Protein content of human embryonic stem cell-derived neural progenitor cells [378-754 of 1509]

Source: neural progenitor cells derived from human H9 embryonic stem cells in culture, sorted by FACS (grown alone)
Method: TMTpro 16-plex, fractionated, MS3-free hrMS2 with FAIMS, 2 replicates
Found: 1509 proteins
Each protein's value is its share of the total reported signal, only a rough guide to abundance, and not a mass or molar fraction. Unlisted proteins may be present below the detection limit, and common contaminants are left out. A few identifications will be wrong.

| rank | gene | amount (%) |
| --- | --- | --- |
| 378 | MFAP1 | 0.061 |
| 379 | RDX | 0.061 |
| 380 | DPP3 | 0.061 |
| 381 | GPX4 | 0.061 |
| 382 | TAGLN2 | 0.06 |
| 383 | PSMD6 | 0.059 |
| 384 | SF3B1 | 0.059 |
| 385 | CDK5RAP3 | 0.059 |
| 386 | SMS | 0.059 |
| 387 | MAP4 | 0.059 |
| 388 | NONO | 0.059 |
| 389 | SCP2 | 0.059 |
| 390 | ENO3 | 0.059 |
| 391 | PDLIM5 | 0.058 |
| 392 | AHCYL1 | 0.058 |
| 393 | H1-3 | 0.058 |
| 394 | NARS1 | 0.058 |
| 395 | IQGAP1 | 0.057 |
| 396 | DDX5 | 0.057 |
| 397 | CHAMP1 | 0.057 |
| 398 | FKBP3 | 0.057 |
| 399 | SGTA | 0.057 |
| 400 | MCM2 | 0.056 |
| 401 | FH | 0.056 |
| 402 | EPRS1 | 0.056 |
| 403 | SNX12 | 0.056 |
| 404 | CTNNBL1 | 0.056 |
| 405 | LRPPRC | 0.056 |
| 406 | TUBB4B | 0.055 |
| 407 | KRT7 | 0.055 |
| 408 | ARL3 | 0.055 |
| 409 | RPL38 | 0.055 |
| 410 | FMO1 | 0.054 |
| 411 | NUDC | 0.054 |
| 412 | CAPZA2 | 0.054 |
| 413 | SKP1 | 0.054 |
| 414 | H2BC20P | 0.054 |
| 415 | IPO5 | 0.054 |
| 416 | SAE1 | 0.054 |
| 417 | USP14 | 0.054 |
| 418 | NEFM | 0.054 |
| 419 | DLST | 0.054 |
| 420 | USP11 | 0.054 |
| 421 | RPL15 | 0.053 |
| 422 | RBM4 | 0.052 |
| 423 | EIF3M | 0.052 |
| 424 | MDH1 | 0.052 |
| 425 | PCBP1 | 0.052 |
| 426 | SNRPF | 0.052 |
| 427 | CRABP2 | 0.052 |
| 428 | GLOD4 | 0.052 |
| 429 | MCM6 | 0.052 |
| 430 | GTF2I | 0.052 |
| 431 | DHX15 | 0.051 |
| 432 | ANXA1 | 0.051 |
| 433 | ALDH7A1 | 0.051 |
| 434 | EIF4G1 | 0.051 |
| 435 | PDCD6 | 0.051 |
| 436 | PSMC4 | 0.051 |
| 437 | PSMD2 | 0.05 |
| 438 | ESD | 0.05 |
| 439 | UBE2E3 | 0.05 |
| 440 | CLIC4 | 0.05 |
| 441 | RPL5 | 0.05 |
| 442 | BCLAF1 | 0.05 |
| 443 | EPS15L1 | 0.05 |
| 444 | SF3A3 | 0.05 |
| 445 | GSN | 0.05 |
| 446 | HPRT1 | 0.05 |
| 447 | CDV3 | 0.05 |
| 448 | IARS1 | 0.049 |
| 449 | CRKL | 0.049 |
| 450 | SNX2 | 0.049 |
| 451 | CDC37 | 0.049 |
| 452 | RRM1 | 0.049 |
| 453 | NAP1L1 | 0.049 |
| 454 | CDK1 | 0.048 |
| 455 | MACF1 | 0.048 |
| 456 | SH3BGRL | 0.048 |
| 457 | JPT2 | 0.048 |
| 458 | PHB1 | 0.048 |
| 459 | SRSF5 | 0.048 |
| 460 | UBE2M | 0.048 |
| 461 | RPL7A | 0.048 |
| 462 | NUP93 | 0.048 |
| 463 | HNRNPUL1 | 0.048 |
| 464 | C1QBP | 0.047 |
| 465 | PPP1R7 | 0.047 |
| 466 | MYL6B | 0.047 |
| 467 | DNAJA1 | 0.047 |
| 468 | EIF4H | 0.047 |
| 469 | RPS28 | 0.047 |
| 470 | NAMPT | 0.047 |
| 471 | RANBP3 | 0.047 |
| 472 | IDI1 | 0.047 |
| 473 | ENAH | 0.046 |
| 474 | CTTN | 0.046 |
| 475 | ACP1 | 0.046 |
| 476 | RANBP2 | 0.046 |
| 477 | RUVBL2 | 0.046 |
| 478 | ACTL6A | 0.046 |
| 479 | MAPT | 0.046 |
| 480 | TIA1 | 0.046 |
| 481 | TARS1 | 0.046 |
| 482 | RTRAF | 0.046 |
| 483 | DDX3X | 0.046 |
| 484 | NIPSNAP3A | 0.046 |
| 485 | GSR | 0.046 |
| 486 | AFG2A | 0.045 |
| 487 | RPL12 | 0.045 |
| 488 | SNRNP70 | 0.045 |
| 489 | CIRBP | 0.045 |
| 490 | QARS1 | 0.045 |
| 491 | RANBP1 | 0.045 |
| 492 | IGF2BP3 | 0.045 |
| 493 | GNAS | 0.045 |
| 494 | PAK2 | 0.045 |
| 495 | ACAT2 | 0.044 |
| 496 | EDF1 | 0.044 |
| 497 | RPA3 | 0.044 |
| 498 | HNRNPH3 | 0.044 |
| 499 | ACO2 | 0.044 |
| 500 | CTNNA1 | 0.044 |
| 501 | USP5 | 0.043 |
| 502 | AARS1 | 0.043 |
| 503 | CYFIP1 | 0.043 |
| 504 | TXNDC5 | 0.043 |
| 505 | DNAJB1 | 0.043 |
| 506 | CBX1 | 0.043 |
| 507 | RNH1 | 0.043 |
| 508 | RPL11 | 0.043 |
| 509 | EIF3I | 0.042 |
| 510 | BCL2L2 | 0.042 |
| 511 | SNU13 | 0.042 |
| 512 | HCFC1 | 0.042 |
| 513 | ATP5PF | 0.041 |
| 514 | CORO1C | 0.041 |
| 515 | PSMA6 | 0.041 |
| 516 | CAPN2 | 0.041 |
| 517 | MCM7 | 0.041 |
| 518 | AK2 | 0.041 |
| 519 | COPS2 | 0.041 |
| 520 | CCT4 | 0.04 |
| 521 | H2AZ1 | 0.04 |
| 522 | XPO1 | 0.04 |
| 523 | PLD3 | 0.04 |
| 524 | LIPA | 0.04 |
| 525 | TPD52L2 | 0.039 |
| 526 | CCAR2 | 0.039 |
| 527 | DCLK1 | 0.039 |
| 528 | TP53BP1 | 0.039 |
| 529 | RPS10 | 0.039 |
| 530 | LARS1 | 0.039 |
| 531 | GLRX3 | 0.039 |
| 532 | SEPTIN8 | 0.039 |
| 533 | RBM14 | 0.039 |
| 534 | RPLP1 | 0.039 |
| 535 | RPS15A | 0.039 |
| 536 | SRSF3 | 0.039 |
| 537 | LAP3 | 0.038 |
| 538 | ELOB | 0.038 |
| 539 | ATP5PO | 0.038 |
| 540 | MTPN | 0.038 |
| 541 | ETFB | 0.038 |
| 542 | RPS3A | 0.038 |
| 543 | PSMB2 | 0.038 |
| 544 | SAFB | 0.038 |
| 545 | PSMA7 | 0.038 |
| 546 | GPX1 | 0.038 |
| 547 | PSMB6 | 0.038 |
| 548 | COTL1 | 0.037 |
| 549 | RAMAC | 0.037 |
| 550 | DCTN2 | 0.037 |
| 551 | PSMA5 | 0.037 |
| 552 | PYGL | 0.037 |
| 553 | YARS1 | 0.037 |
| 554 | FNTA | 0.037 |
| 555 | DYNC1LI1 | 0.037 |
| 556 | GLUD1 | 0.037 |
| 557 | TPP1 | 0.037 |
| 558 | SNRPD2 | 0.037 |
| 559 | QKI | 0.037 |
| 560 | HMGB2 | 0.036 |
| 561 | DNAJC8 | 0.036 |
| 562 | PLIN3 | 0.036 |
| 563 | PSMD1 | 0.036 |
| 564 | MAP1A | 0.036 |
| 565 | ETF1 | 0.036 |
| 566 | GOT2 | 0.036 |
| 567 | BUB3 | 0.036 |
| 568 | EIF2B1 | 0.036 |
| 569 | CTSA | 0.036 |
| 570 | STRAP | 0.036 |
| 571 | RPS9 | 0.035 |
| 572 | FARSB | 0.035 |
| 573 | ITGB1 | 0.035 |
| 574 | SARNP | 0.035 |
| 575 | DEK | 0.035 |
| 576 | RPLP2 | 0.035 |
| 577 | CSDE1 | 0.035 |
| 578 | RARS1 | 0.035 |
| 579 | EIF3F | 0.034 |
| 580 | SEC13 | 0.034 |
| 581 | UPF1 | 0.034 |
| 582 | VPS29 | 0.034 |
| 583 | GARS1 | 0.034 |
| 584 | GNB1 | 0.034 |
| 585 | LXN | 0.034 |
| 586 | JPT1 | 0.034 |
| 587 | NFU1 | 0.034 |
| 588 | HUWE1 | 0.034 |
| 589 | UQCRC1 | 0.034 |
| 590 | COPA | 0.034 |
| 591 | RO60 | 0.033 |
| 592 | PRPF40A | 0.033 |
| 593 | CNBP | 0.033 |
| 594 | PFAS | 0.033 |
| 595 | CBR1 | 0.033 |
| 596 | NUDT5 | 0.033 |
| 597 | ARPC4 | 0.033 |
| 598 | NAA50 | 0.033 |
| 599 | HARS1 | 0.033 |
| 600 | RPRD1B | 0.033 |
| 601 | APRT | 0.033 |
| 602 | NANS | 0.032 |
| 603 | PSMD11 | 0.032 |
| 604 | PDLIM1 | 0.032 |
| 605 | SRRM2 | 0.032 |
| 606 | DNAJB11 | 0.032 |
| 607 | PPIL1 | 0.032 |
| 608 | KIF5B | 0.032 |
| 609 | PAFAH1B2 | 0.032 |
| 610 | CAPN1 | 0.032 |
| 611 | PLBD2 | 0.032 |
| 612 | SNRNP40 | 0.032 |
| 613 | RPS16 | 0.032 |
| 614 | TXNDC12 | 0.031 |
| 615 | TRA2A | 0.031 |
| 616 | PSMA4 | 0.031 |
| 617 | SRRT | 0.031 |
| 618 | CTSZ | 0.031 |
| 619 | RAD23B | 0.031 |
| 620 | ADK | 0.031 |
| 621 | MAPRE2 | 0.031 |
| 622 | MSH2 | 0.031 |
| 623 | PGAM4 | 0.031 |
| 624 | TPM4 | 0.031 |
| 625 | ETFA | 0.031 |
| 626 | UBA2 | 0.031 |
| 627 | AK1 | 0.03 |
| 628 | HSPA6 | 0.03 |
| 629 | COPS6 | 0.03 |
| 630 | CNDP2 | 0.03 |
| 631 | BZW1 | 0.03 |
| 632 | UBE2L3 | 0.03 |
| 633 | CEP44 | 0.03 |
| 634 | SMARCA5 | 0.03 |
| 635 | NAPA | 0.03 |
| 636 | HADHA | 0.03 |
| 637 | EIF1AX | 0.029 |
| 638 | PTMA | 0.029 |
| 639 | NUMA1 | 0.029 |
| 640 | ERP44 | 0.029 |
| 641 | PTPN11 | 0.029 |
| 642 | TMSB4X | 0.029 |
| 643 | UBQLN2 | 0.029 |
| 644 | TUFM | 0.029 |
| 645 | HSD17B4 | 0.029 |
| 646 | PSMD4 | 0.029 |
| 647 | DDX1 | 0.029 |
| 648 | ARF4 | 0.029 |
| 649 | RPS19 | 0.029 |
| 650 | RAB6A | 0.029 |
| 651 | PFDN6 | 0.028 |
| 652 | CPSF6 | 0.028 |
| 653 | PITPNB | 0.028 |
| 654 | SMARCE1 | 0.028 |
| 655 | GNAI2 | 0.028 |
| 656 | SRSF7 | 0.028 |
| 657 | CAPRIN1 | 0.028 |
| 658 | TPT1 | 0.028 |
| 659 | PLS3 | 0.028 |
| 660 | SCARB2 | 0.028 |
| 661 | ACOT7 | 0.028 |
| 662 | RBBP7 | 0.028 |
| 663 | APEH | 0.028 |
| 664 | MAPK14 | 0.028 |
| 665 | PPM1G | 0.027 |
| 666 | KPNA2 | 0.027 |
| 667 | PHPT1 | 0.027 |
| 668 | RAD21 | 0.027 |
| 669 | CMTR1 | 0.027 |
| 670 | RBM39 | 0.027 |
| 671 | SEPTIN9 | 0.027 |
| 672 | RPL22 | 0.027 |
| 673 | SNRPD1 | 0.027 |
| 674 | RAB4B | 0.026 |
| 675 | LSM14A | 0.026 |
| 676 | EIF3K | 0.026 |
| 677 | ENSA | 0.026 |
| 678 | ZNF326 | 0.026 |
| 679 | MCM4 | 0.026 |
| 680 | USP7 | 0.026 |
| 681 | MSI1 | 0.026 |
| 682 | RBM25 | 0.026 |
| 683 | ARPC1A | 0.026 |
| 684 | AFDN | 0.026 |
| 685 | MTHFD1 | 0.026 |
| 686 | GABARAPL2 | 0.026 |
| 687 | TAGLN3 | 0.026 |
| 688 | IFT25 | 0.025 |
| 689 | YBX1 | 0.025 |
| 690 | G3BP1 | 0.025 |
| 691 | PRPF8 | 0.025 |
| 692 | EIF5 | 0.025 |
| 693 | ACYP1 | 0.025 |
| 694 | TYMS | 0.025 |
| 695 | MIF | 0.025 |
| 696 | GNB2 | 0.025 |
| 697 | RPS25 | 0.025 |
| 698 | RBP1 | 0.025 |
| 699 | SRSF6 | 0.025 |
| 700 | HPCAL1 | 0.024 |
| 701 | PSMD8 | 0.024 |
| 702 | GSDME | 0.024 |
| 703 | TUBA4A | 0.024 |
| 704 | PTBP1 | 0.024 |
| 705 | CZIB | 0.024 |
| 706 | PFKL | 0.024 |
| 707 | NQO1 | 0.024 |
| 708 | YAP1 | 0.024 |
| 709 | FKBP5 | 0.024 |
| 710 | CAPZA1 | 0.024 |
| 711 | LSM14B | 0.024 |
| 712 | PQBP1 | 0.024 |
| 713 | ANXA6 | 0.024 |
| 714 | ECH1 | 0.024 |
| 715 | TXNL1 | 0.024 |
| 716 | CDH2 | 0.024 |
| 717 | IMPDH2 | 0.024 |
| 718 | GSTM2 | 0.023 |
| 719 | SMC1A | 0.023 |
| 720 | BOLA2 | 0.023 |
| 721 | PIN1 | 0.023 |
| 722 | SCRN1 | 0.023 |
| 723 | NENF | 0.023 |
| 724 | HNRNPA0 | 0.023 |
| 725 | SF1 | 0.023 |
| 726 | ATXN10 | 0.023 |
| 727 | VBP1 | 0.023 |
| 728 | PSMB1 | 0.023 |
| 729 | SMARCD1 | 0.023 |
| 730 | PDAP1 | 0.022 |
| 731 | CWC15 | 0.022 |
| 732 | TXN2 | 0.022 |
| 733 | DENR | 0.022 |
| 734 | LUC7L2 | 0.022 |
| 735 | SLC25A5 | 0.022 |
| 736 | NLN | 0.022 |
| 737 | LONP1 | 0.022 |
| 738 | DPY30 | 0.022 |
| 739 | RPL7 | 0.022 |
| 740 | LSM4 | 0.022 |
| 741 | USO1 | 0.022 |
| 742 | COPG1 | 0.022 |
| 743 | DECR1 | 0.022 |
| 744 | RUFY3 | 0.022 |
| 745 | PSMC1 | 0.022 |
| 746 | ABRACL | 0.022 |
| 747 | PHGDH | 0.021 |
| 748 | SFN | 0.021 |
| 749 | ANXA5 | 0.021 |
| 750 | YWHAH | 0.021 |
| 751 | ECHS1 | 0.021 |
| 752 | KDM1A | 0.021 |
| 753 | PSMC5 | 0.021 |
| 754 | NSF | 0.021 |